== Tc00.1047053510655.30, RNA helicase, Trypanosoma cruzi ==

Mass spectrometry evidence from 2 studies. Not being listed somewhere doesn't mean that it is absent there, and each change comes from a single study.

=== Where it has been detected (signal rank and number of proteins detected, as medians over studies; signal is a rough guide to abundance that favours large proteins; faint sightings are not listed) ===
cultured cells | rank 460 of 3200 (1 study)
cultured cells (Trypanosoma cruzi with Rattus norvegicus) | rank 540 of 3100 (1 study)
epimastigotes | rank 2800 of 7500 (1 study)
amastigotes | rank 2400 of 4700 (1 study)

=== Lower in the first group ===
metacyclic trypomastigotes vs epimastigotes, in Trypanosoma cruzi Sylvio X10 metacyclic trypomastigotes purified from culture vs Trypanosoma cruzi Sylvio X10 epimastigotes from axenic culture: 1.8-fold (n=4)